Danio rerio hsp70.1, MCM5 minichromosome maintenance deficient 5 (S. cerevisiae) [B0UXR9]

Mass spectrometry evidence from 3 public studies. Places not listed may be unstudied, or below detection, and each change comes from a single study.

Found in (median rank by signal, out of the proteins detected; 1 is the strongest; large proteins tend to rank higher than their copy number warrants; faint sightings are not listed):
- sperm [rank 1100 of 4700 (1 study)]
- atrium [rank 1900 of 5300 (1 study)]
- ventricle [rank 1900 of 5000 (1 study)]
- larva [rank 2900 of 6000 (1 study)]